**Proximity interactome of full-length RNPS1 fused to TurboID in human HEK293 cells**

RNPS1 is a peripheral protein of the exon junction complex, which is deposited on mRNA during splicing. RNPS1 forms the ASAP complex with ACIN1 and SAP18, and the PSAP complex with PNN and SAP18. Here full-length RNPS1 was fused to the promiscuous biotin ligase TurboID and expressed in HEK293 cells. After a brief biotin pulse, biotinylated neighbours were captured on streptavidin and compared with a nuclear-targeted TurboID control.

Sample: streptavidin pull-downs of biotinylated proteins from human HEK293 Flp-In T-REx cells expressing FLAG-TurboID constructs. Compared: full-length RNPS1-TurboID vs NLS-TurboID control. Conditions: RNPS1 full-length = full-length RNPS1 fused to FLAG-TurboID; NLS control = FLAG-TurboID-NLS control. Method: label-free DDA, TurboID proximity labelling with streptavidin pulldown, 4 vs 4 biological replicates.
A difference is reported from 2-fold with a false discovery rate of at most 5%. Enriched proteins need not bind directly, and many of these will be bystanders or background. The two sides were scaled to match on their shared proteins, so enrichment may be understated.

Of 1082 proteins tested, 334 were enriched.

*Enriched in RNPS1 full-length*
Gene,Description,Fold,Same direction in
SRPK1,SRSF protein kinase 1,32x,4/4
RBM26,RNA-binding protein 26,23x,4/4
NKTR,NK-tumor recognition protein,19x,4/4
RBBP6,E3 ubiquitin-protein ligase RBBP6,19x,4/4
SFSWAP,"Splicing factor, suppressor of white-apricot homolog",17x,4/4
NVL,Nuclear valosin-containing protein-like,16x,4/4
DDX23,Probable ATP-dependent RNA helicase DDX23,16x,4/4
MFAP1,Microfibrillar-associated protein 1,16x,4/4
PRP4K,Serine/threonine-protein kinase PRP4 homolog,14x,4/4
ACIN1,Apoptotic chromatin condensation inducer in the nucleus,13x,4/4
CDK11A,Cyclin-dependent kinase 11A,13x,4/4
BCLAF1,Bcl-2-associated transcription factor 1,12x,4/4
U2AF2,Splicing factor U2AF 65 kDa subunit,12x,4/4
POLDIP3,Polymerase delta-interacting protein 3,12x,4/4
DHX16,Pre-mRNA-splicing factor ATP-dependent RNA helicase DHX16,11x,4/4
AP2M1,AP-2 complex subunit mu,11x,4/4
SRRM1,Serine/arginine repetitive matrix protein 1,11x,4/4
MMTAG2,Multiple myeloma tumor-associated protein 2,11x,4/4
WDR36,WD repeat-containing protein 36,10x,4/4
WDR33,pre-mRNA 3' end processing protein WDR33,10x,4/4
SART1,U4/U6.U5 tri-snRNP-associated protein 1,9.8x,4/4
PRPF38A,Pre-mRNA-splicing factor 38A,9.6x,4/4
CFAP20,Cilia- and flagella-associated protein 20,9.3x,4/4
GPATCH8,G patch domain-containing protein 8,9.2x,4/4
THRAP3,Thyroid hormone receptor-associated protein 3,8.9x,4/4
IK,Protein Red,8.7x,4/4
TCOF1,Treacle protein,8.7x,4/4
SAP18,Histone deacetylase complex subunit SAP18,8.6x,4/4
SRSF11,Serine/arginine-rich splicing factor 11,8x,4/4
RBM39,RNA-binding protein 39,7.9x,4/4
RSBN1L,Lysine-specific demethylase RSBN1L,7.9x,4/4
SETD2,Histone-lysine N-methyltransferase SETD2,7.6x,4/4
DDX50,ATP-dependent RNA helicase DDX50,7.4x,4/4
DKC1,H/ACA ribonucleoprotein complex subunit DKC1,7.4x,4/4
NSRP1,Nuclear speckle splicing regulatory protein 1,7.3x,4/4
TFIP11,Tuftelin-interacting protein 11,7x,4/4
RP9,Retinitis pigmentosa 9 protein,7x,4/4
WBP11,WW domain-binding protein 11,6.8x,4/4
GPALPP1,GPALPP motifs-containing protein 1,6.7x,4/4
THOC2,THO complex subunit 2,6.7x,4/4
SART3,"Spliceosome associated factor 3, U4/U6 recycling protein",6.6x,4/4
PRPF40A,Pre-mRNA-processing factor 40 homolog A,6.2x,4/4
DHX38,Pre-mRNA-splicing factor ATP-dependent RNA helicase PRP16,6.1x,4/4
ZC3H14,Zinc finger CCCH domain-containing protein 14,5.9x,4/4
PUF60,Poly(U)-binding-splicing factor PUF60,5.8x,4/4
LARP7,La-related protein 7,5.8x,4/4
EIF4B,Eukaryotic translation initiation factor 4B,5.7x,4/4
ELOA,Elongin-A,5.7x,4/4
PPIL4,Peptidyl-prolyl cis-trans isomerase-like 4,5.7x,4/4
RRP1B,Ribosomal RNA processing protein 1 homolog B,5.5x,4/4
RBM25,RNA-binding protein 25,5.4x,4/4
CDK12,Cyclin-dependent kinase 12,5.4x,4/4
PRPF38B,Pre-mRNA-splicing factor 38B,5.1x,4/4
U2SURP,U2 snRNP-associated SURP motif-containing protein,5.1x,4/4
RBM17,Splicing factor 45,5x,4/4
LIG3,DNA ligase 3,4.9x,4/4
SAP30BP,SAP30-binding protein,4.8x,4/4
CDC73,Parafibromin,4.7x,4/4
CHERP,Calcium homeostasis endoplasmic reticulum protein,4.6x,4/4
CCAR1,Cell division cycle and apoptosis regulator protein 1,4.6x,4/4
EXOSC3,Exosome complex component RRP40,4.5x,4/4
LUC7L2,Putative RNA-binding protein Luc7-like 2,4.5x,4/4
DDX18,ATP-dependent RNA helicase DDX18,4.4x,4/4
BMS1,Ribosome biogenesis protein BMS1 homolog,4.3x,4/4
KNOP1,Lysine-rich nucleolar protein 1,4.3x,4/4
ECT2,Protein ECT2,4.3x,4/4
AP3D1,AP-3 complex subunit delta-1,4.3x,4/4
LUC7L3,Luc7-like protein 3,4.2x,4/4
WDR82,WD repeat-containing protein 82,4.2x,4/4
CPSF1,Cleavage and polyadenylation specificity factor subunit 1,4.1x,4/4
EXOSC7,Exosome complex component RRP42,4x,4/4
RBM10,RNA-binding protein 10,3.9x,4/4
FIP1L1,Pre-mRNA 3'-end-processing factor FIP1,3.9x,4/4
CPSF2,Cleavage and polyadenylation specificity factor subunit 2,3.9x,4/4
GTF3C1,General transcription factor 3C polypeptide 1,3.9x,4/4
NOC3L,Nucleolar complex protein 3 homolog,3.8x,4/4
FTSJ3,pre-rRNA 2'-O-ribose RNA methyltransferase FTSJ3,3.7x,4/4
PINX1,PIN2/TERF1-interacting telomerase inhibitor 1,3.7x,4/4
BUD13,BUD13 homolog,3.6x,4/4
CSNK2A1/CSNK2A3,Casein kinase II subunit alpha,3.6x,4/4
RTF1,RNA polymerase-associated protein RTF1 homolog,3.6x,4/4
PPIG,Peptidyl-prolyl cis-trans isomerase G,3.5x,4/4
ZC3H11A,Zinc finger CCCH domain-containing protein 11A,3.5x,4/4
DDX42,ATP-dependent RNA helicase DDX42,3.5x,4/4
EBNA1BP2,Probable rRNA-processing protein EBP2,3.4x,4/4
NUDT21,Cleavage and polyadenylation specificity factor subunit 5,3.4x,4/4
PRPF3,U4/U6 small nuclear ribonucleoprotein Prp3,3.3x,4/4
PRCC,Proline-rich protein PRCC,3.3x,4/4
SNRNP70,U1 small nuclear ribonucleoprotein 70 kDa,3.3x,4/4
RBM27,RNA-binding protein 27,3.3x,4/4
SF3B1,Splicing factor 3B subunit 1,3.3x,4/4
SF3B2,Splicing factor 3B subunit 2,3.3x,4/4
STEEP1,STING ER exit protein,3.2x,4/4
DDX24,ATP-dependent RNA helicase DDX24,3.2x,4/4
CPSF6,Cleavage and polyadenylation specificity factor subunit 6,3.1x,4/4
BRD7,Bromodomain-containing protein 7,3.1x,4/4
DHX15,ATP-dependent RNA helicase DHX15,3.1x,4/4
GTF2F1,General transcription factor IIF subunit 1,3.1x,4/4
ZC3H4,Zinc finger CCCH domain-containing protein 4,3x,4/4
EIF6,Eukaryotic translation initiation factor 6,3x,4/4
NOSIP,Nitric oxide synthase-interacting protein,2.9x,4/4
EXOSC9,Exosome complex component RRP45,2.9x,4/4
NCL,Nucleolin,2.9x,4/4
PRPF4,U4/U6 small nuclear ribonucleoprotein Prp4,2.8x,4/4
SCAF11,Protein SCAF11,2.8x,4/4
TCERG1,Transcription elongation regulator 1,2.8x,4/4
PHF8,Histone lysine demethylase PHF8,2.7x,4/4
WDR70,WD repeat-containing protein 70,2.7x,4/4
GTF2F2,General transcription factor IIF subunit 2,2.7x,4/4
PARP1,Poly [ADP-ribose] polymerase 1,2.7x,4/4
CPSF7,Cleavage and polyadenylation specificity factor subunit 7,2.7x,4/4
SNRPE,Small nuclear ribonucleoprotein E,2.7x,4/4
SNRNP200,U5 small nuclear ribonucleoprotein 200 kDa helicase,2.7x,4/4
CCNT1,Cyclin-T1,2.7x,4/4
SRRM2,Serine/arginine repetitive matrix protein 2,2.6x,4/4
AP3B1,AP-3 complex subunit beta-1,2.6x,4/4
SF1,Splicing factor 1,2.6x,4/4
ZMAT2,Zinc finger matrin-type protein 2,2.6x,4/4
SON,Protein SON,2.6x,4/4
SF3B3,Splicing factor 3B subunit 3,2.6x,4/4
HMGB1,High mobility group protein B1,2.6x,4/4
SNRPD1,Small nuclear ribonucleoprotein Sm D1,2.5x,4/4
GTF3C3,General transcription factor 3C polypeptide 3,2.5x,4/4
CFDP1,Craniofacial development protein 1,2.5x,4/4
PBRM1,Protein polybromo-1,2.5x,4/4
DDX10,Probable ATP-dependent RNA helicase DDX10,2.5x,4/4
FAM50A,Protein FAM50A,2.4x,4/4
SAFB,Scaffold attachment factor B1,2.4x,4/4
ZC3H13,Zinc finger CCCH domain-containing protein 13,2.4x,4/4
CDK9,Cyclin-dependent kinase 9,2.4x,4/4
PHF3,PHD finger protein 3,2.4x,4/4
NAT10,RNA cytidine acetyltransferase,2.4x,4/4
FLAG-TurboID_RNPS1_FL_WT,,2.4x,4/4
PRMT1,Protein arginine N-methyltransferase 1,2.4x,4/4
ZNF638,Zinc finger protein 638,2.3x,4/4
SAFB2,Scaffold attachment factor B2,2.3x,4/4
GNL2,Nucleolar GTP-binding protein 2,2.3x,4/4
TAF6,Transcription initiation factor TFIID subunit 6,2.3x,4/4
SRSF1,Serine/arginine-rich splicing factor 1,2.2x,4/4
SLC4A1AP,Kanadaptin,2.2x,4/4
ZNF24,Zinc finger protein 24,2.2x,4/4
PHF23,PHD finger protein 23,2.2x,4/4
CTR9,RNA polymerase-associated protein CTR9 homolog,2.2x,4/4
PPIL1,Peptidyl-prolyl cis-trans isomerase-like 1,2.2x,4/4
C1QBP,"Complement component 1 Q subcomponent-binding protein, mitochondrial",2.2x,4/4
ZNHIT6,Box C/D snoRNA protein 1,2.2x,4/4
USP42,Ubiquitin carboxyl-terminal hydrolase 42,2.2x,4/4
SNRPD2,Small nuclear ribonucleoprotein Sm D2,2.1x,4/4
TRIR,Telomerase RNA component interacting RNase,2.1x,4/4
ERICH1,Glutamate-rich protein 1,2.1x,4/4
DDX5,Probable ATP-dependent RNA helicase DDX5,2.1x,4/4
CEBPZ,CCAAT/enhancer-binding protein zeta,2.1x,4/4
SPAG7,Sperm-associated antigen 7,2.1x,4/4
LRWD1,Leucine-rich repeat and WD repeat-containing protein 1,2.1x,4/4
PPIL2,RING-type E3 ubiquitin-protein ligase PPIL2,2.1x,4/4
BUB3,Mitotic checkpoint protein BUB3,2.1x,4/4
GTF3C4,General transcription factor 3C polypeptide 4,2.1x,4/4
ILKAP,Integrin-linked kinase-associated serine/threonine phosphatase 2C,2.1x,4/4
NELFE,Negative elongation factor E,2x,4/4
ZFP91,E3 ubiquitin-protein ligase ZFP91,2x,4/4
RECQL,ATP-dependent DNA helicase Q1,2x,4/4
SNRPD3,Small nuclear ribonucleoprotein Sm D3,2x,4/4

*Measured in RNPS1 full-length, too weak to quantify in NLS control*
Gene name,Protein,Replicates detected
PNN,Pinin,4/4
SLU7,Pre-mRNA-splicing factor SLU7,4/4
SNRPG/SNRPGP15,Small nuclear ribonucleoprotein G,4/4
NKAP,NF-kappa-B-activating protein,4/4
SCAF1,"Splicing factor, arginine/serine-rich 19",4/4
DDX41,Probable ATP-dependent RNA helicase DDX41,4/4
SNRPF,Small nuclear ribonucleoprotein F,4/4
ZC3H18,Zinc finger CCCH domain-containing protein 18,4/4
PHRF1,PHD and RING finger domain-containing protein 1,4/4
RBMX2,"RNA-binding motif protein, X-linked 2",4/4
U2AF1,Splicing factor U2AF 35 kDa subunit,4/4
CLASRP,CLK4-associating serine/arginine rich protein,4/4
CWC25,Pre-mRNA-splicing factor CWC25 homolog,4/4
UNG,Uracil-DNA glycosylase,4/4
AKAP17A,A-kinase anchor protein 17A,4/4
PAXBP1,PAX3- and PAX7-binding protein 1,4/4
CD2BP2,CD2 antigen cytoplasmic tail-binding protein 2,4/4
RSRC1,Serine/Arginine-related protein 53,4/4
DHX8,ATP-dependent RNA helicase DHX8,4/4
SUB1,Activated RNA polymerase II transcriptional coactivator p15,4/4
CIR1,Corepressor interacting with RBPJ 1,4/4
PNISR,Arginine/serine-rich protein PNISR,4/4
CWC27,Spliceosome-associated protein CWC27 homolog,4/4
CWF19L2,CWF19-like protein 2,4/4
RSRC2,Arginine/serine-rich coiled-coil protein 2,4/4
SARNP,SAP domain-containing ribonucleoprotein,4/4
HEXIM1,Protein HEXIM1,4/4
SREK1,Splicing regulatory glutamine/lysine-rich protein 1,4/4
NKAPD1,Uncharacterized protein NKAPD1,4/4
SNRNP48,U11/U12 small nuclear ribonucleoprotein 48 kDa protein,4/4
HMGXB4,HMG domain-containing protein 4,4/4
RBM23,Probable RNA-binding protein 23,4/4
NCBP3,Nuclear cap-binding protein subunit 3,4/4
PQBP1,Polyglutamine-binding protein 1,4/4
DACH1,Dachshund homolog 1,4/4
EXOSC4,Exosome complex component RRP41,4/4
ZNF420,Zinc finger protein 420,4/4
AHCYL1/AHCYL2,S-adenosylhomocysteine hydrolase-like protein 1,4/4
RCC2,Protein RCC2,4/4
RSBN1,Lysine-specific demethylase 9,4/4
NRDE2,Nuclear exosome regulator NRDE2,4/4
HTATSF1,17S U2 SnRNP complex component HTATSF1,4/4
GPKOW,G-patch domain and KOW motifs-containing protein,4/4
AFF4,AF4/FMR2 family member 4,4/4
FOXK1,Forkhead box protein K1,4/4
BRD9,Bromodomain-containing protein 9,4/4
SLTM,SAFB-like transcription modulator,4/4
ESF1,ESF1 homolog,4/4
KIN,DNA/RNA-binding protein KIN17,4/4
RPS17,Small ribosomal subunit protein eS17,4/4
MED26,Mediator of RNA polymerase II transcription subunit 26,4/4
SNRPA,U1 small nuclear ribonucleoprotein A,4/4
ANKRD11,Ankyrin repeat domain-containing protein 11,4/4
GTF2E2,Transcription initiation factor IIE subunit beta,4/4
GAR1,H/ACA ribonucleoprotein complex subunit 1,4/4
SNRNP35,U11/U12 small nuclear ribonucleoprotein 35 kDa protein,4/4
RNPC3,RNA-binding region-containing protein 3,4/4
TAF3,Transcription initiation factor TFIID subunit 3,4/4
RBM15,RNA-binding protein 15,4/4
CCNL1,Cyclin-L1,4/4
PHF10,PHD finger protein 10,4/4
CBLL1,E3 ubiquitin-protein ligase Hakai,4/4
EXOSC2,Exosome complex component RRP4,4/4
FAM32A,Protein FAM32A,4/4
FRG1,Protein FRG1,4/4
PPAN,Suppressor of SWI4 1 homolog,4/4
TAF2,Transcription initiation factor TFIID subunit 2,4/4
RRP15,RRP15-like protein,4/4
DCAF13,DDB1- and CUL4-associated factor 13,4/4
NOL10,Nucleolar protein 10,4/4
PDCD7,Programmed cell death protein 7,4/4
SUGP1,SURP and G-patch domain-containing protein 1,4/4
STMN1,Stathmin,4/4
EXOSC6,Exosome complex component MTR3,4/4
NUFIP1,FMR1-interacting protein NUFIP1,4/4
WAC,WW domain-containing adapter protein with coiled-coil,4/4
SMNDC1,Survival of motor neuron-related-splicing factor 30,4/4
RNF113A,E3 ubiquitin-protein ligase RNF113A,4/4
ARID4B,AT-rich interactive domain-containing protein 4B,4/4
DDX52,Probable ATP-dependent RNA helicase DDX52,4/4
C19orf47,Uncharacterized protein C19orf47,4/4
PHAX,Phosphorylated adapter RNA export protein,4/4
POLR3C,DNA-directed RNA polymerase III subunit RPC3,4/4
VIRMA,Protein virilizer homolog,4/4
PPP1R2/PPP1R2B,Protein phosphatase inhibitor 2,4/4
CSNK2A2,Casein kinase II subunit alpha',4/4
NELFA,Negative elongation factor A,4/4
REXO4,RNA exonuclease 4,4/4
PRPF18,Pre-mRNA-splicing factor 18,4/4
AP3S1,AP-3 complex subunit sigma-1,4/4
SF3B5,Splicing factor 3B subunit 5,4/4
TRIM25,E3 ubiquitin/ISG15 ligase TRIM25,4/4
C9orf78,Splicing factor C9orf78,4/4
USP36,Ubiquitin carboxyl-terminal hydrolase 36,4/4
CNN3,Calponin-3,4/4
RBM8A,RNA-binding protein 8A,4/4
DDX31,ATP-dependent DNA helicase DDX31,4/4
GMNN,Geminin,4/4
PEG10,Retrotransposon-derived protein PEG10,4/4
SRPK2,SRSF protein kinase 2,4/4
SSRP1,FACT complex subunit SSRP1,4/4
KRI1,Protein KRI1 homolog,4/4
PRPF31,U4/U6 small nuclear ribonucleoprotein Prp31,4/4
NUDT5,ADP-sugar pyrophosphatase,4/4
BRD2,Bromodomain-containing protein 2,4/4
PTCD3,Small ribosomal subunit protein mS39,4/4
MAP7D3,MAP7 domain-containing protein 3,4/4
SDE2,Splicing regulator SDE2,4/4
WDR43,WD repeat-containing protein 43,4/4
RRP36,Ribosomal RNA processing protein 36 homolog,4/4
CCNL2,Cyclin-L2,4/4
NOL8,Nucleolar protein 8,4/4
MLLT3,Protein AF-9,4/4
C1orf52,UPF0690 protein C1orf52,4/4
PAK1IP1,p21-activated protein kinase-interacting protein 1,4/4
EXOSC1,Exosome complex component CSL4,4/4
PSPC1,Paraspeckle component 1,4/4
FNBP4,Formin-binding protein 4,4/4
CWF19L1,CWF19-like protein 1,4/4
CHD1,Chromodomain-helicase-DNA-binding protein 1,4/4
ABCF1,ATP-binding cassette sub-family F member 1,4/4
TAF5,Transcription initiation factor TFIID subunit 5,4/4
CACTIN,Splicing factor Cactin,4/4
CAPZA2,F-actin-capping protein subunit alpha-2,4/4
KBTBD7,Kelch repeat and BTB domain-containing protein 7,4/4
SCML2,Sex comb on midleg-like protein 2,4/4
ZFP82,Zinc finger protein 82 homolog,4/4
PDS5A,Sister chromatid cohesion protein PDS5 homolog A,4/4
WDR12,Ribosome biogenesis protein WDR12,4/4
PCF11,Pre-mRNA cleavage complex 2 protein Pcf11,4/4
ELOB,Elongin-B,4/4
CPSF3,Cleavage and polyadenylation specificity factor subunit 3,4/4
CHD3,Chromodomain-helicase-DNA-binding protein 3,4/4
TOP2A,DNA topoisomerase 2-alpha,4/4
AFF1,AF4/FMR2 family member 1,4/4
NOL6,Nucleolar protein 6,4/4
RBM5,RNA-binding protein 5,4/4
RBM33,RNA-binding protein 33,4/4
CAAP1,Caspase activity and apoptosis inhibitor 1,4/4
MNAT1,CDK-activating kinase assembly factor MAT1,4/4
NSD2,Histone-lysine N-methyltransferase NSD2,4/4
AATF,Protein AATF,4/4
FOXK2,Forkhead box protein K2,4/4
RABL6,Rab-like protein 6,4/4
PWP2,Periodic tryptophan protein 2 homolog,4/4
RECQL5,ATP-dependent DNA helicase Q5,4/4
RFC1,Replication factor C subunit 1,4/4
EIF3G,Eukaryotic translation initiation factor 3 subunit G,4/4
RAB2A/RAB2B,Ras-related protein Rab-2A,4/4
KDM5A,Lysine-specific demethylase 5A,4/4
EDF1,Endothelial differentiation-related factor 1,4/4
PUS7,Pseudouridylate synthase 7 homolog,4/4
ZBTB11,Zinc finger and BTB domain-containing protein 11,4/4
PABPC4,Polyadenylate-binding protein 4,4/4
CCNB1,G2/mitotic-specific cyclin-B1,4/4
ANLN,Anillin,4/4
SNIP1,Smad nuclear-interacting protein 1,4/4
TTC14,Tetratricopeptide repeat protein 14,4/4
TRMT6,tRNA (adenine(58)-N(1))-methyltransferase non-catalytic subunit TRM6,4/4
ALDH1B1,"Aldehyde dehydrogenase X, mitochondrial",4/4
SLFN11,Schlafen family member 11,4/4
RBM34,RNA-binding protein 34,4/4
UTP11,Probable U3 small nucleolar RNA-associated protein 11,4/4
DDX56,Probable ATP-dependent RNA helicase DDX56,4/4
NOC4L,Nucleolar complex protein 4 homolog,4/4
TOP1,DNA topoisomerase 1,4/4
NUSAP1,Nucleolar and spindle-associated protein 1,4/4
TTF1,Transcription termination factor 1,4/4
PPP4R3B,Serine/threonine-protein phosphatase 4 regulatory subunit 3B,4/4
PPP1R8,Nuclear inhibitor of protein phosphatase 1,4/4
GLUD1/GLUD2,"Glutamate dehydrogenase 1, mitochondrial",4/4
NOP14,Nucleolar protein 14,4/4

The ASAP and PSAP partners appear clearly: ACIN1 and SAP18 are strongly enriched, and pinin (PNN) is detected only with RNPS1. Much of the rest of the list consists of splicing machinery, including DDX23, SART1, U2AF2, U2AF1, SLU7, the Sm proteins SNRPF and SNRPG, and the SR-protein kinases SRPK1 and PRP4K. Proximity labelling marks neighbours within a short radius, so not every protein listed binds RNPS1 directly.